Staphylococcus aureus SAUSA300_1556 (Putative GTP-binding protein)

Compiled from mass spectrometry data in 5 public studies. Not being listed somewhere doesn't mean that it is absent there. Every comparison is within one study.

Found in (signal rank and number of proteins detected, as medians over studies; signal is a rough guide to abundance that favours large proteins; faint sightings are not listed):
  cultured cells [rank 680 of 1500 (5 studies, 550 to 1000)]

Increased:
  6 µM L15 (5 h) vs DMSO [Staphylococcus aureus USA300 Lac (JE2) cells]: 1.9-fold (n=4)

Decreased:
  16 h vs 3 h of growth [cells of Staphylococcus aureus USA300 LAC grown in TSB]: 1.7-fold (n=4)